== psmc1.S, 26S proteasome regulatory subunit 4 in Xenopus laevis ==

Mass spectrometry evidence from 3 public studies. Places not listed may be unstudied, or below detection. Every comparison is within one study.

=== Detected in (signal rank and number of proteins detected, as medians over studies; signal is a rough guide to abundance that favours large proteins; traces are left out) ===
• oocytes: rank 240 of 5100 (1 study)
• animal cap blastomeres: rank 430 of 740 (1 study)

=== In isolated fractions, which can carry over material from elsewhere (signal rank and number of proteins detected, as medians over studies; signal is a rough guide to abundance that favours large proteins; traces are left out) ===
• egg extract, sucrose gradient fraction: rank 72 of 2000 (1 study)